Lipid changes in mouse bone marrow-derived macrophages stimulated with a TLR4 ligand plus interferon-gamma (rows 1–205 of 411)

Wild-type C57BL/6J bone marrow-derived macrophages were treated for 48 h with a Toll-like receptor 4 ligand together with interferon-gamma and compared with untreated cells. This combination mimics classical inflammatory activation, in which bacterial lipopolysaccharide sensing and interferon-gamma signalling act together. Lipids were quantified by direct-infusion shotgun lipidomics.

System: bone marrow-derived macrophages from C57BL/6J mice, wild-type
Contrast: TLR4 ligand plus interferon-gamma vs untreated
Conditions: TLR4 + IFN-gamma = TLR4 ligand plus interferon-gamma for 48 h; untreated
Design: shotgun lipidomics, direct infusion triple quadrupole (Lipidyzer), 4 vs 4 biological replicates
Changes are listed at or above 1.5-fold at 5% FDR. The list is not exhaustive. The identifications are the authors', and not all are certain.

Of 523 compounds tested, 403 were higher and 8 lower in “TLR4 + IFN-gamma” than in “untreated”.

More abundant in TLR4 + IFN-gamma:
TG 20:4_32:0: 62x, 4/4 agree, q=1e-11; TG 14:0_30:0: 59x, 4/4 agree, q=7e-11; TG 16:0_30:1: 56x, 4/4 agree, q=1e-11; TG 16:0_36:4: 53x, 4/4 agree, q=1e-12; CE 14:0: 50x, 4/4 agree, q=3e-13; CE 20:1: 46x, 4/4 agree, q=2e-12; TG 14:0_32:0: 42x, 4/4 agree, q=8e-13; TG 16:0_30:0: 42x, 4/4 agree, q=2e-12; TG 14:0_32:1: 41x, 4/4 agree, q=5e-12; TG 22:6_32:0: 41x, 4/4 agree, q=1e-11; TG 14:0_33:0: 39x, 4/4 agree, q=8e-13; TG 16:0_31:0: 37x, 4/4 agree, q=3e-13; TG 16:0_38:6: 35x, 4/4 agree, q=2e-11; TG 16:1_30:0: 32x, 4/4 agree, q=1e-11.
TG 16:0_38:5: 32x, 4/4 agree, q=1e-11; TG 15:0_32:0: 30x, 4/4 agree, q=3e-12; TG 22:6_34:0: 30x, 4/4 agree, q=5e-12; TG 22:6_33:1: 29x, 4/4 agree, q=4e-11; TG 16:0_32:2: 29x, 4/4 agree, q=2e-11; TG 16:0_31:1: 28x, 4/4 agree, q=6e-12; TG 20:4_34:1: 28x, 4/4 agree, q=2e-11; TG 14:0_34:1: 28x, 4/4 agree, q=3e-12; TG 18:1_30:1: 28x, 4/4 agree, q=4e-10; CE 18:0: 27x, 4/4 agree, q=7e-13; TG 20:4_34:0: 27x, 4/4 agree, q=2e-12; TG 18:2_32:0: 27x, 4/4 agree, q=2e-12; TG 14:0_34:2: 26x, 4/4 agree, q=1e-11; TG 15:0_32:1: 26x, 4/4 agree, q=9e-11.
TG 16:0_32:1: 26x, 4/4 agree, q=3e-12; TG 16:0_36:3: 26x, 4/4 agree, q=6e-12; TG 22:5_32:0: 25x, 4/4 agree, q=2e-11; TG 22:6_34:1: 25x, 4/4 agree, q=1e-11; TG 14:0_34:0: 24x, 4/4 agree, q=2e-12; TG 16:0_40:7: 24x, 4/4 agree, q=1e-09; TG 18:1_29:0: 23x, 4/4 agree, q=8e-10; TG 14:0_33:1: 23x, 4/4 agree, q=9e-12; TG 16:0_33:0: 23x, 4/4 agree, q=4e-13; TG 18:1_30:0: 23x, 4/4 agree, q=4e-12; CE 22:5: 23x, 4/4 agree, q=8e-11; CE 18:1: 23x, 4/4 agree, q=8e-13; TG 22:6_32:1: 23x, 4/4 agree, q=4e-09; TG 18:0_30:0: 23x, 4/4 agree, q=2e-12.
TG 18:0_31:0: 23x, 4/4 agree, q=8e-13; TG 18:0_38:6: 22x, 4/4 agree, q=9e-10; TG 16:0_38:4: 22x, 4/4 agree, q=2e-11; CE 20:2: 21x, 4/4 agree, q=6e-11; TG 16:0_40:6: 20x, 4/4 agree, q=3e-11; TG 18:1_38:6: 20x, 4/4 agree, q=5e-10; TG 18:1_36:4: 20x, 4/4 agree, q=1e-11; TG 16:0_32:0: 20x, 4/4 agree, q=2e-12; TG 18:1_31:0: 20x, 4/4 agree, q=3e-12; TG 22:6_36:1: 20x, 4/4 agree, q=9e-12; TG 16:1_32:0: 20x, 4/4 agree, q=1e-11; TG 16:0_34:2: 19x, 4/4 agree, q=6e-12; TG 20:3_32:0: 19x, 4/4 agree, q=1e-11; TG 15:0_34:0: 19x, 4/4 agree, q=5e-12.
TG 17:0_32:0: 19x, 4/4 agree, q=5e-12; TG 18:2_34:0: 19x, 4/4 agree, q=1e-11; TG 18:0_36:4: 18x, 4/4 agree, q=1e-11; TG 15:0_34:1: 18x, 4/4 agree, q=4e-12; TG 14:0_35:1: 18x, 4/4 agree, q=6e-12; TG 16:1_31:0: 18x, 4/4 agree, q=2e-11; TG 16:0_40:5: 18x, 4/4 agree, q=2e-11; TG 16:0_39:1: 18x, 4/4 agree, q=5e-09; TG 16:0_40:4: 18x, 4/4 agree, q=1e-11; TG 16:1_32:1: 18x, 4/4 agree, q=3e-11; CE 15:0: 17x, 4/4 agree, q=2e-12; TG 22:5_34:0: 17x, 4/4 agree, q=1e-11; TG 20:1_30:0: 17x, 4/4 agree, q=2e-11; TG 16:0_33:1: 17x, 4/4 agree, q=2e-12.
TG 18:2_32:1: 17x, 4/4 agree, q=2e-10; TG 16:0_35:0: 17x, 4/4 agree, q=2e-12; TG 16:0_40:1: 17x, 4/4 agree, q=3e-11; TG 16:0_37:0: 17x, 4/4 agree, q=1e-10; TG 14:0_36:2: 16x, 4/4 agree, q=3e-11; TG 22:5_32:1: 16x, 4/4 agree, q=3e-08; TG 15:0_34:2: 16x, 4/4 agree, q=7e-09; CE 17:0: 16x, 4/4 agree, q=4e-12; TG 18:2_34:1: 16x, 4/4 agree, q=1e-11; TG 16:0_36:7: 16x, 4/4 agree, q=2e-12; TG 17:0_32:1: 16x, 4/4 agree, q=2e-11; TG 18:0_32:2: 16x, 4/4 agree, q=5e-10; TG 22:5_34:1: 16x, 4/4 agree, q=2e-10; TG 18:0_36:3: 16x, 4/4 agree, q=5e-12.
TG 16:0_34:1: 16x, 4/4 agree, q=3e-12; TG 14:0_36:1: 16x, 4/4 agree, q=7e-12; TG 22:6_34:2: 15x, 4/4 agree, q=2e-08; TG 17:0_30:0: 15x, 4/4 agree, q=1e-10; TG 16:0_33:2: 15x, 4/4 agree, q=2e-11; TG 18:1_32:2: 15x, 4/4 agree, q=9e-11; CE 22:4: 14x, 4/4 agree, q=5e-08; TG 22:4_34:1: 14x, 4/4 agree, q=3e-10; TG 18:0_32:1: 14x, 4/4 agree, q=4e-12; TG 22:6_36:2: 14x, 4/4 agree, q=2e-10; TG 18:0_33:0: 14x, 4/4 agree, q=3e-12; TG 16:1_33:0: 14x, 4/4 agree, q=2e-11; TG 17:0_34:1: 14x, 4/4 agree, q=7e-12; TG 14:0_36:0: 14x, 4/4 agree, q=2e-11.
TG 18:1_33:0: 14x, 4/4 agree, q=4e-12; TG 18:2_36:0: 14x, 4/4 agree, q=2e-10; TG 20:0_32:0: 13x, 4/4 agree, q=2e-11; CE 20:0: 13x, 4/4 agree, q=2e-11; TG 18:1_32:0: 13x, 4/4 agree, q=1e-11; TG 18:1_32:1: 13x, 4/4 agree, q=3e-11; TG 18:1_38:5: 13x, 4/4 agree, q=3e-10; TG 18:1_40:7: 13x, 4/4 agree, q=4e-10; TG 18:1_31:1: 13x, 4/4 agree, q=8e-11; TG 17:0_34:0: 13x, 4/4 agree, q=1e-11; TG 16:1_34:1: 13x, 4/4 agree, q=2e-11; TG 18:0_38:5: 13x, 4/4 agree, q=1e-10; TG 18:1_40:1: 13x, 4/4 agree, q=2e-10; TG 16:0_40:3: 13x, 4/4 agree, q=6e-10.
TG 15:0_36:1: 13x, 4/4 agree, q=5e-11; TG 16:0_40:2: 13x, 4/4 agree, q=1e-10; TG 16:0_38:3: 13x, 4/4 agree, q=3e-11; TG 22:4_34:0: 12x, 4/4 agree, q=8e-10; TG 18:0_34:3: 12x, 4/4 agree, q=2e-08; TG 18:0_34:2: 12x, 4/4 agree, q=1e-11; TG 17:0_34:2: 12x, 4/4 agree, q=8e-11; TG 16:0_35:1: 12x, 4/4 agree, q=6e-12; TG 16:0_36:2: 12x, 4/4 agree, q=1e-11; TG 18:1_34:3: 12x, 4/4 agree, q=8e-09; TG 16:0_34:0: 12x, 4/4 agree, q=2e-12; CE 16:0: 12x, 4/4 agree, q=6e-13; TG 18:1_36:3: 12x, 4/4 agree, q=2e-11; TG 20:4_36:1: 12x, 4/4 agree, q=3e-11.
TG 18:0_40:6: 12x, 4/4 agree, q=9e-11; TG 18:0_33:1: 12x, 4/4 agree, q=6e-12; TG 18:2_36:1: 12x, 4/4 agree, q=3e-11; TG 18:0_32:0: 12x, 4/4 agree, q=2e-12; TG 17:0_36:1: 12x, 4/4 agree, q=2e-11; TG 16:0_38:0: 12x, 4/4 agree, q=8e-11; TG 22:5_36:1: 12x, 4/4 agree, q=2e-10; TG 16:1_34:0: 12x, 4/4 agree, q=2e-11; TG 16:1_34:2: 11x, 4/4 agree, q=3e-10; TG 20:3_34:0: 11x, 4/4 agree, q=8e-11; TG 14:0_38:2: 11x, 4/4 agree, q=2e-10; TG 20:3_34:1: 11x, 4/4 agree, q=1e-10; TG 12:0_36:1: 11x, 4/4 agree, q=7e-09; TG 15:0_36:2: 11x, 4/4 agree, q=1e-10.
TG 18:1_34:6: 11x, 4/4 agree, q=2e-09; TG 18:1_40:6: 11x, 4/4 agree, q=1e-09; TG 20:4_36:0: 11x, 4/4 agree, q=4e-10; TG 16:1_33:1: 11x, 4/4 agree, q=8e-11; TG 18:1_34:2: 10x, 4/4 agree, q=3e-11; TG 14:0_35:2: 10x, 4/4 agree, q=7e-09; TG 20:4_36:2: 10x, 4/4 agree, q=3e-10; TG 20:2_32:0: 10x, 4/4 agree, q=1e-10; TG 18:1_40:5: 10x, 4/4 agree, q=5e-10; TG 18:1_35:0: 10x, 4/4 agree, q=2e-11; TG 16:0_36:1: 10x, 4/4 agree, q=7e-12; TG 18:1_38:4: 10x, 4/4 agree, q=8e-11; TG 18:2_34:2: 10x, 4/4 agree, q=3e-08; TG 18:0_35:1: 9.8x, 4/4 agree, q=2e-11.
TG 17:0_36:2: 9.8x, 4/4 agree, q=2e-10; TG 18:0_38:4: 9.7x, 4/4 agree, q=4e-11; TG 16:0_37:3: 9.7x, 4/4 agree, q=3e-10; TG 18:2_36:2: 9.5x, 4/4 agree, q=6e-10; TG 18:1_33:1: 9.4x, 4/4 agree, q=2e-11; TG 18:1_38:7: 9.3x, 4/4 agree, q=5e-10; TG 18:1_34:1: 9.3x, 4/4 agree, q=3e-11; TG 20:1_32:1: 9.3x, 4/4 agree, q=1e-10; TG 16:1_36:7: 9.2x, 4/4 agree, q=5e-09; TG 12:0_36:2: 9.2x, 4/4 agree, q=3e-09; TG 18:0_34:1: 9.1x, 4/4 agree, q=1e-11; TG 18:1_38:0: 8.9x, 4/4 agree, q=2e-10; TG 20:2_32:1: 8.8x, 4/4 agree, q=1e-09; TG 16:0_37:1: 8.8x, 4/4 agree, q=3e-11.
TG 16:0_36:0: 8.8x, 4/4 agree, q=7e-12; TG 18:1_37:0: 8.5x, 4/4 agree, q=3e-08; TG 22:5_36:2: 8.5x, 4/4 agree, q=3e-09; TG 16:1_35:1: 8.5x, 4/4 agree, q=6e-10; DG 20:0_20:0: 8.4x, 4/4 agree, q=3e-10; CE 22:2: 8.2x, 4/4 agree, q=1e-08; TG 16:1_36:1: 8.1x, 4/4 agree, q=1e-10; TG 20:0_34:1: 8.1x, 4/4 agree, q=2e-10; TG 18:1_35:1: 8x, 4/4 agree, q=5e-11; TG 18:1_34:0: 8x, 4/4 agree, q=2e-11; TG 20:1_32:0: 7.9x, 4/4 agree, q=5e-11; TG 16:1_36:2: 7.9x, 4/4 agree, q=3e-10; TG 16:0_38:1: 7.8x, 4/4 agree, q=7e-11; CE 16:1: 7.8x, 4/4 agree, q=2e-11.
TG 18:0_36:2: 7.6x, 4/4 agree, q=4e-11; TG 16:0_37:2: 7.6x, 4/4 agree, q=2e-10; TG 18:1_37:3: 7.6x, 4/4 agree, q=1e-09; TG 18:1_40:4: 7.5x, 4/4 agree, q=6e-10; TG 18:1_37:4: 7.5x, 4/4 agree, q=5e-10; TG 16:1_36:0: 7.4x, 4/4 agree, q=2e-10; TG 18:1_36:0: 7.4x, 4/4 agree, q=3e-11; TG 16:0_38:2: 7.4x, 4/4 agree, q=2e-10; TG 14:1_36:1: 7.1x, 4/4 agree, q=2e-07; TG 18:0_36:1: 7.1x, 4/4 agree, q=2e-11; TG 18:0_34:0: 7x, 4/4 agree, q=7e-12; TG 16:1_38:3: 7x, 4/4 agree, q=5e-08; Cer 18:1;O2/16:0: 6.9x, 4/4 agree, q=2e-11; TG 16:0_35:2: 6.8x, 4/4 agree, q=6e-11.
TG 18:1_36:1: 6.7x, 4/4 agree, q=9e-11.

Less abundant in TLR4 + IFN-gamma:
PE P-18:1/16:0: 3.5x, 4/4 agree, q=2e-10; DG 18:1_20:3: 2.6x, 4/4 agree, q=4e-06; PE P-16:0/16:0: 2x, 4/4 agree, q=5e-07; LPC 18:1: 1.7x, 4/4 agree, q=3e-07; PE P-18:0/16:0: 1.7x, 4/4 agree, q=8e-06; PE P-18:1/20:1: 1.7x, 4/4 agree, q=3e-06; PE P-18:1/22:2: 1.6x, 2/2 agree, q=0.0007; PE P-18:1/22:1: 1.6x, 4/4 agree, q=0.0003.

Triacylglycerols and cholesteryl esters such as CE 14:0 and CE 20:1 rise up to about 60-fold, indicating extensive neutral lipid storage. Decreases are mostly ether-linked phosphatidylethanolamines (plasmalogens). Triacylglycerol names such as TG 20:4_32:0 give one identified acyl chain plus the summed composition of the other two.